Rattus norvegicus Wnk1 (Serine/threonine-protein kinase WNK1)

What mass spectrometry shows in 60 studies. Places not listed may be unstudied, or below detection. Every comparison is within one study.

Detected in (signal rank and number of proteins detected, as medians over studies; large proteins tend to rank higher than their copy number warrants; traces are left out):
spermatids	rank 560 of 4200 (1 study)
spermatocytes	rank 600 of 4300 (1 study)
cardiomyocytes	rank 810 of 5500 (1 study)
primitive heart tube	rank 1000 of 7100 (1 study)
lateral septum	rank 760 of 3800 (1 study)
Sertoli cells	rank 880 of 4400 (1 study)
neurointermediate lobe of pituitary	rank 1200 of 7400 (2 studies, 970 to 1500)
heart primordium	rank 1400 of 7200 (1 study)
INS-1 832/13 cells	rank 1000 of 3200 (1 study)
INS-1E cells	rank 1600 of 6300 (2 studies, 920 to 2200)
NR8383 cells	rank 1600 of 6000 (1 study)
cerebellar white matter	rank 1400 of 4900 (1 study)
testis	rank 1100 of 2900 (3 studies, 1000 to 1600)
oligodendrocyte precursor cells	rank 1300 of 3400 (1 study)
spleen	rank 1200 of 2600 (1 study)
lung	rank 1700 of 5100 (3 studies, 1300 to 2300)
PC12 cells	rank 1400 of 3600 (3 studies, 1200 to 1400)
hippocampus	rank 1800 of 5200 (6 studies, 940 to 3700)
cerebellum molecular layer	rank 1900 of 5100 (1 study)
trigeminal ganglion	rank 1800 of 4800 (1 study)
heart	rank 1800 of 4400 (6 studies, 1300 to 2800)
spinal cord	rank 2000 of 5500 (4 studies, 1600 to 3700)
R28 cells	rank 1900 of 4200 (1 study)
RCS cells	rank 1700 of 3400 (1 study)
heart left ventricle	rank 1800 of 3400 (3 studies, 1600 to 2700)
nucleus accumbens	rank 2400 of 5900 (2 studies, 1500 to 3300)
INS-1 cells	rank 2200 of 5000 (1 study)
medial prefrontal cortex	rank 2100 of 4500 (1 study)
brain	rank 1800 of 3100 (4 studies, 1500 to 3400)
thymus	rank 2000 of 3800 (1 study)
left ventricle	rank 2400 of 5400 (1 study)
frontal cortex	rank 2500 of 5800 (2 studies, 2100 to 3000)
left atrium	rank 2500 of 5600 (1 study)
right atrium	rank 2500 of 5700 (1 study)
right ventricle	rank 2600 of 5300 (1 study)
liver	rank 2600 of 5200 (2 studies, 2200 to 3000)
submandibular gland	rank 2500 of 4700 (1 study)
astrocytes	rank 2300 of 3700 (1 study)
bone marrow mesenchymal stromal cells	rank 3300 of 7300 (1 study)
skeletal muscle	rank 2400 of 3400 (1 study)
cultured neuronal cells	rank 3300 of 6300 (1 study)
prostate	rank 2600 of 3900 (1 study)
medial amygdala	rank 2800 of 4500 (1 study)
atrial cardiomyocytes	rank 3000 of 4400 (1 study)
kidney	rank 4200 of 7600 (2 studies, 3900 to 4400)

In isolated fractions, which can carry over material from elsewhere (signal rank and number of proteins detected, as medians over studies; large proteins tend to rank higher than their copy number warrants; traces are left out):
INS-1E cells, cytoplasm	rank 1000 of 6800 (1 study)
L6 myoblasts, membranes	rank 1000 of 6200 (1 study)
frontal cortex, synaptosomes	rank 1800 of 6700 (1 study)

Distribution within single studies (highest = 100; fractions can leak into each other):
testis 100, spleen 60, lung 52, heart 45, down to kidney 18
testis 100, lung 51, skeletal muscle 42, kidney 22
fractions of INS-1E cells: cytoplasm 100, whole 27, membranes 7, nucleus 6

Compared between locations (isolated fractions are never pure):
Rattus norvegicus INS-1E cells | cytoplasm vs total lysate | 2.6-fold higher (n=3)
Rattus norvegicus INS-1E cells | membrane fraction vs total lysate | 4.7-fold lower (n=3)
Rattus norvegicus INS-1E cells | nucleus vs total lysate | 4.6-fold lower (n=3)
Rattus norvegicus | kidney vs lung | 2.7-fold lower (n=8, technical repeats)
Rattus norvegicus | lung vs kidney | 2.2-fold higher (n=4)
Rattus norvegicus | testis vs liver, both fresh frozen | 4-fold higher (n=4)
Rattus norvegicus | testis vs kidney | 4.7-fold higher (n=4)

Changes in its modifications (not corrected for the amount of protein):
S1007 phosphorylation (Q9JIH7): kidney of Wistar rats | cyclosporine A (3 days) vs saline vehicle | 2.8-fold higher (n=4)
S1007 phosphorylation (Q9JIH7): kidney of Wistar rats | cyclosporine A (3 weeks) vs saline vehicle | 2.2-fold higher (n=4)
S165 phosphorylation (Q9JIH7): differentiated rat L6 myotubes | aripiprazole vs untreated | 1.6-fold higher (n=4)
S165 phosphorylation (Q9JIH7): differentiated rat L6 myotubes | hyperosmotic stress vs untreated | 4-fold higher (n=3)
S168 phosphorylation (Q9JIH7): differentiated rat L6 myotubes | thapsigargin vs untreated | 2.8-fold higher (n=4)
S168 phosphorylation (Q9JIH7): differentiated rat L6 myotubes | hyperosmotic stress vs untreated | 1.9-fold higher (n=3)
S1723 phosphorylation (Q9JIH7): rat cardiac cells in an in vitro model of myocardial hypertrophy and fibrosis | myocardial hypertrophy and fibrosis model vs control | 2-fold lower (n=3)
S2116 phosphorylation (Q9JIH7): differentiated rat L6 myotubes | aripiprazole vs untreated | 1.8-fold higher (n=4)